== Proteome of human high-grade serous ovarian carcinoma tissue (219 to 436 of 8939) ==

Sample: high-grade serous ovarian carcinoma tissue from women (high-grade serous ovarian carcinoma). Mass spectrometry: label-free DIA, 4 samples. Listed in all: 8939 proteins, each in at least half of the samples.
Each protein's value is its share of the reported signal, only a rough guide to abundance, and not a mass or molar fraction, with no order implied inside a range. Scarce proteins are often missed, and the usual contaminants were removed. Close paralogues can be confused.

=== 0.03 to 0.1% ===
  A2M, Alpha-2-macroglobulin [P01023]
  ABCB6, ATP-binding cassette sub-family B member 6 [Q9NP58]
  ACTN4, Alpha-actinin-4 [O43707]
  ACTR2, Actin-related protein 2 [P61160]
  ACTR3, Actin-related protein 3 [P61158]
  ADH5, Alcohol dehydrogenase class-3 [P11766]
  AGO2, Protein argonaute-2 [Q9UKV8]
  AHCY, Adenosylhomocysteinase [P23526]
  ALDH2, Aldehyde dehydrogenase, mitochondrial [P05091]
  ALDH7A1, Alpha-aminoadipic semialdehyde dehydrogenase [P49419]
  ALDOC, Fructose-bisphosphate aldolase C [P09972]
  ALYREF, THO complex subunit 4 [Q86V81]
  ANP32A, Acidic leucine-rich nuclear phosphoprotein 32 family member A [P39687]
  ANP32B, Acidic leucine-rich nuclear phosphoprotein 32 family member B [Q92688]
  ANXA4, Annexin A4 [P09525]
  ANXA6, Annexin A6 [P08133]
  APEX1, DNA repair nuclease/redox regulator APEX1 [P27695]
  APOH, Beta-2-glycoprotein 1 [P02749]
  APRT, Adenine phosphoribosyltransferase [P07741]
  ARCN1, Coatomer subunit delta [P48444]
  ARF4, ADP-ribosylation factor 4 [P18085]
  ARPC2, Actin-related protein 2/3 complex subunit 2 [O15144]
  ARPC4, Actin-related protein 2/3 complex subunit 4 [P59998]
  ARPC5, Actin-related protein 2/3 complex subunit 5 [O15511]
  ASS1, Argininosuccinate synthase [P00966]
  ATOX1, Copper transport protein ATOX1 [O00244]
  ATP1A1, Sodium/potassium-transporting ATPase subunit alpha-1 [P05023]
  ATP5F1D, ATP synthase F(1) complex subunit delta, mitochondrial [P30049]
  ATP5ME, ATP synthase F(0) complex subunit e, mitochondrial [P56385]
  ATP5PB, ATP synthase peripheral stalk subunit b, mitochondrial [P24539]
  ATP5PO, ATP synthase peripheral stalk subunit OSCP, mitochondrial [P48047]
  B2M, Beta-2-microglobulin [P61769]
  BAZ1A, Bromodomain adjacent to zinc finger domain protein 1A [Q9NRL2]
  BCAM, Basal cell adhesion molecule [P50895]
  BCAP31, B-cell receptor-associated protein 31 [P51572]
  BLVRB, Flavin reductase (NADPH) [P30043]
  C4B, Complement C4-B [P0C0L5]
  C9, Complement component C9 [P02748]
  CALU, Calumenin [O43852]
  CAP1, Adenylyl cyclase-associated protein 1 [Q01518]
  CAPG, Macrophage-capping protein [P40121]
  CAPNS1, Calpain small subunit 1 [P04632]
  CAPZA1, F-actin-capping protein subunit alpha-1 [P52907]
  CAPZB, F-actin-capping protein subunit beta [P47756]
  CBR1, Carbonyl reductase [NADPH] 1 [P16152]
  CCT3, T-complex protein 1 subunit gamma [P49368]
  CD74, HLA class II histocompatibility antigen gamma chain [P04233]
  CDC42, Cell division control protein 42 homolog [P60953]
  CKAP4, Cytoskeleton-associated protein 4 [Q07065]
  CKAP5, Cytoskeleton-associated protein 5 [Q14008]
  CNDP2, Cytosolic non-specific dipeptidase [Q96KP4]
  COL1A1, Collagen alpha-1(I) chain [P02452]
  COMMD9, COMM domain-containing protein 9 [Q9P000]
  COX4I1, Cytochrome c oxidase subunit 4 isoform 1, mitochondrial [P13073]
  CP, Ceruloplasmin [P00450]
  CRYAB, Alpha-crystallin B chain [P02511]
  CTSC, Dipeptidyl peptidase 1 [P53634]
  CTTN, Src substrate cortactin [Q14247]
  CYB5R3, NADH-cytochrome b5 reductase 3 [P00387]
  CYC1, Cytochrome c1, heme protein, mitochondrial [P08574]
  DBI, Acyl-CoA-binding protein [P07108]
  DDOST, Dolichyl-diphosphooligosaccharide--protein glycosyltransferase 48 kDa subunit [P39656]
  DDX17, Probable ATP-dependent RNA helicase DDX17 [Q92841]
  DDX39B, Spliceosome RNA helicase DDX39B [Q13838]
  DLST, Dihydrolipoyllysine-residue succinyltransferase component of 2-oxoglutarate dehydrogenase complex, mitochondrial [P36957]
  DPYSL3, Dihydropyrimidinase-related protein 3 [Q14195]
  DSTN, Destrin [P60981]
  EIF5A, Eukaryotic translation initiation factor 5A-1 [P63241]
  EPHX1, Epoxide hydrolase 1 [P07099]
  ETFA, Electron transfer flavoprotein subunit alpha, mitochondrial [P13804]
  EZR, Ezrin [P15311]
  FABP5, Fatty acid-binding protein 5 [Q01469]
  FGA, Fibrinogen alpha chain [P02671]
  FGG, Fibrinogen gamma chain [P02679]
  FH, Fumarate hydratase, mitochondrial [P07954]
  FKBP10, Peptidyl-prolyl cis-trans isomerase FKBP10 [Q96AY3]
  FKBP1A, Peptidyl-prolyl cis-trans isomerase FKBP1A [P62942]
  FKBP2, Peptidyl-prolyl cis-trans isomerase FKBP2 [P26885]
  FLNA, Filamin-A [P21333]
  FSCN1, Fascin [Q16658]
  FUS, RNA-binding protein FUS [P35637]
  G3BP1, Ras GTPase-activating protein-binding protein 1 [Q13283]
  GC, Vitamin D-binding protein [P02774]
  GNAI2, Guanine nucleotide-binding protein G(i) subunit alpha-2 [P04899]
  GPX1, Glutathione peroxidase 1 [P07203]
  GSTO1, Glutathione S-transferase omega-1 [P78417]
  H1-0, Histone H1.0 [P07305]
  HADH, Hydroxyacyl-coenzyme A dehydrogenase, mitochondrial [Q16836]
  HDGF, Hepatoma-derived growth factor [P51858]
  HINT1, Adenosine 5'-monophosphoramidase HINT1 [P49773]
  HK1, Hexokinase-1 [P19367]
  HMGB2, High mobility group protein B2 [P26583]
  HNRNPH1, Heterogeneous nuclear ribonucleoprotein H [P31943]
  HNRNPM, Heterogeneous nuclear ribonucleoprotein M [P52272]
  HNRNPR, Heterogeneous nuclear ribonucleoprotein R [O43390]
  IDH1, Isocitrate dehydrogenase [NADP] cytoplasmic [O75874]
  IFITM3, Interferon-induced transmembrane protein 3 [Q01628]
  IGHM, Immunoglobulin heavy constant mu [P01871]
  IGKV3-7, Probable non-functional immunoglobulin kappa variable 3-7 [A0A075B6H7]
  IGLC2/IGLC3, Immunoglobulin lambda constant 2 [P0DOY2]
  ILF2, Interleukin enhancer-binding factor 2 [Q12905]
  ILF3, Interleukin enhancer-binding factor 3 [Q12906]
  LAP3, Cytosol aminopeptidase [P28838]
  LASP1, LIM and SH3 domain protein 1 [Q14847]
  LGALS3, Galectin-3 [P17931]
  LGALS3BP, Galectin-3-binding protein [Q08380]
  LMNB1, Lamin-B1 [P20700]
  LUM, Lumican [P51884]
  MARCKS, Myristoylated alanine-rich C-kinase substrate [P29966]
  MGST1, Microsomal glutathione S-transferase 1 [P10620]
  MGST3, Glutathione S-transferase 3, mitochondrial [O14880]
  MT-CO2, Cytochrome c oxidase subunit 2 [P00403]
  MVP, Major vault protein [Q14764]
  MYL12B/MYL12A, Myosin regulatory light chain 12B [O14950]
  NACA, Nascent polypeptide-associated complex subunit alpha, muscle-specific form [E9PAV3]
  NAXE, NAD(P)H-hydrate epimerase [Q8NCW5]
  NME1, Nucleoside diphosphate kinase A [P15531]
  NONO, Non-POU domain-containing octamer-binding protein [Q15233]
  NPC2, NPC intracellular cholesterol transporter 2 [P61916]
  NUTF2, Nuclear transport factor 2 [P61970]
  ORM2, Alpha-1-acid glycoprotein 2 [P19652]
  PABPC1, Polyadenylate-binding protein 1 [P11940]
  PAFAH1B1, Platelet-activating factor acetylhydrolase IB subunit beta [P43034]
  PAFAH2, Platelet-activating factor acetylhydrolase 2, cytoplasmic [Q99487]
  PAICS, Bifunctional phosphoribosylaminoimidazole carboxylase/phosphoribosylaminoimidazole succinocarboxamide synthetase [P22234]
  PARK7, Parkinson disease protein 7 [Q99497]
  PDIA4, Protein disulfide-isomerase A4 [P13667]
  PFKP, ATP-dependent 6-phosphofructokinase, platelet type [Q01813]
  PGD, 6-phosphogluconate dehydrogenase, decarboxylating [P52209]
  PGLS, 6-phosphogluconolactonase [O95336]
  PGRMC1, Membrane-associated progesterone receptor component 1 [O00264]
  PHGDH, D-3-phosphoglycerate dehydrogenase [O43175]
  PPP1CB, Serine/threonine-protein phosphatase PP1-beta catalytic subunit [P62140]
  PPP2R1A, Serine/threonine-protein phosphatase 2A 65 kDa regulatory subunit A alpha isoform [P30153]
  PRDX3, Thioredoxin-dependent peroxide reductase, mitochondrial [P30048]
  PRKDC, DNA-dependent protein kinase catalytic subunit [P78527]
  PSMA1, Proteasome subunit alpha type-1 [P25786]
  PSME2, Proteasome activator complex subunit 2 [Q9UL46]
  PTBP1, Polypyrimidine tract-binding protein 1 [P26599]
  PTGES3, Prostaglandin E synthase 3 [Q15185]
  RAB11B, Ras-related protein Rab-11B [Q15907]
  RAB5C, Ras-related protein Rab-5C [P51148]
  RAB7A, Ras-related protein Rab-7a [P51149]
  RAC1, Ras-related C3 botulinum toxin substrate 1 [P63000]
  RCN1, Reticulocalbin-1 [Q15293]
  ROCK2, Rho-associated protein kinase 2 [O75116]
  RPL10, Large ribosomal subunit protein uL16 [P27635]
  RPL11, Large ribosomal subunit protein uL5 [P62913]
  RPL13A, Large ribosomal subunit protein uL13 [P40429]
  RPL15, Large ribosomal subunit protein eL15 [P61313]
  RPL17, Large ribosomal subunit protein uL22 [P18621]
  RPL18A, Large ribosomal subunit protein eL20 [Q02543]
  RPL22, Large ribosomal subunit protein eL22 [P35268]
  RPL23, Large ribosomal subunit protein uL14 [P62829]
  RPL24, Large ribosomal subunit protein eL24 [P83731]
  RPL28, Large ribosomal subunit protein eL28 [P46779]
  RPL3, Large ribosomal subunit protein uL3 [P39023]
  RPL30, Large ribosomal subunit protein eL30 [P62888]
  RPL31, Large ribosomal subunit protein eL31 [P62899]
  RPL34, Large ribosomal subunit protein eL34 [P49207]
  RPL35, Large ribosomal subunit protein uL29 [P42766]
  RPL35A, Large ribosomal subunit protein eL33 [P18077]
  RPL5, Large ribosomal subunit protein uL18 [P46777]
  RPL9, Large ribosomal subunit protein uL6 [P32969]
  RPLP0, Large ribosomal subunit protein uL10 [P05388]
  RPN1, Dolichyl-diphosphooligosaccharide--protein glycosyltransferase subunit 1 [P04843]
  RPS11, Small ribosomal subunit protein uS17 [P62280]
  RPS12, Small ribosomal subunit protein eS12 [P25398]
  RPS14, Small ribosomal subunit protein uS11 [P62263]
  RPS15, Small ribosomal subunit protein uS19 [P62841]
  RPS15A, Small ribosomal subunit protein uS8 [P62244]
  RPS17, Small ribosomal subunit protein eS17 [P08708]
  RPS18, Small ribosomal subunit protein uS13 [P62269]
  RPS21, Small ribosomal subunit protein eS21 [P63220]
  RPS23, Small ribosomal subunit protein uS12 [P62266]
  RPS24, Small ribosomal subunit protein eS24 [P62847]
  RPS26, Small ribosomal subunit protein eS26 [P62854]
  RPS5, Small ribosomal subunit protein uS7 [P46782]
  RPS8, Small ribosomal subunit protein eS8 [P62241]
  S100A1, Protein S100-A1 [P23297]
  S100A13, Protein S100-A13 [Q99584]
  S100A8, Protein S100-A8 [P05109]
  SAR1A, Small COPII coat GTPase SAR1A [Q9NR31]
  SELENBP1, Methanethiol oxidase [Q13228]
  SERPING1, Plasma protease C1 inhibitor [P05155]
  SF3B1, Splicing factor 3B subunit 1 [O75533]
  SH3BGRL3, SH3 domain-binding glutamic acid-rich-like protein 3 [Q9H299]
  SHMT2, Serine hydroxymethyltransferase, mitochondrial [P34897]
  SHROOM3, Protein Shroom3 [Q8TF72]
  SLC25A6, ADP/ATP translocase 3 [P12236]
  SLC2A1, Solute carrier family 2, facilitated glucose transporter member 1 [P11166]
  SNRPB/SNRPN, Small nuclear ribonucleoprotein-associated proteins B and B' [P14678]
  SNRPD3, Small nuclear ribonucleoprotein Sm D3 [P62318]
  SNRPE, Small nuclear ribonucleoprotein E [P62304]
  SRI, Sorcin [P30626]
  SRP9, Signal recognition particle 9 kDa protein [P49458]
  SRSF3, Serine/arginine-rich splicing factor 3 [P84103]
  SRSF4, Serine/arginine-rich splicing factor 4 [Q08170]
  SSB, Lupus La protein [P05455]
  ST13, Hsc70-interacting protein [P50502]
  STIP1, Stress-induced-phosphoprotein 1 [P31948]
  STMN1, Stathmin [P16949]
  TALDO1, Transaldolase [P37837]
  TLN1, Talin-1 [Q9Y490]
  TMED9, Transmembrane emp24 domain-containing protein 9 [Q9BVK6]
  TMEM109, Voltage-gated monoatomic cation channel TMEM109 [Q9BVC6]
  TPP1, Tripeptidyl-peptidase 1 [O14773]
  TPT1, Translationally-controlled tumor protein [P13693]
  TRIM28, Transcription intermediary factor 1-beta [Q13263]
  UBE2D3/UBE2D2, Ubiquitin-conjugating enzyme E2 D3 [P61077]
  UBE2I, SUMO-conjugating enzyme UBC9 [P63279]
  UBE2N, Ubiquitin-conjugating enzyme E2 N [P61088]
  UFL1, E3 UFM1-protein ligase 1 [O94874]
  VCL, Vinculin [P18206]
  WARS1, Tryptophan--tRNA ligase, cytoplasmic [P23381]
  WDR1, WD repeat-containing protein 1 [O75083]
  XRCC5, X-ray repair cross-complementing protein 5 [P13010]
  XRCC6, X-ray repair cross-complementing protein 6 [P12956]